# Oryctolagus cuniculus RPL6 – Large ribosomal subunit protein eL6

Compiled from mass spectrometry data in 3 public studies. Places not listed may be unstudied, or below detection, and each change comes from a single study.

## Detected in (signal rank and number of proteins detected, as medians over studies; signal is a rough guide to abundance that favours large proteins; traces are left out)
• liver  rank 150 of 1100 (1 study)
• liver (Oryctolagus cuniculus with Rabbit haemorrhagic disease virus)  rank 180 of 1200 (1 study)
• heart left ventricle  rank 1300 of 4300 (1 study)

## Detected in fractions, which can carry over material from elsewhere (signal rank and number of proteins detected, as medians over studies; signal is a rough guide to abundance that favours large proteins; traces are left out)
• brain, extracellular vesicles  rank 310 of 1600 (1 study)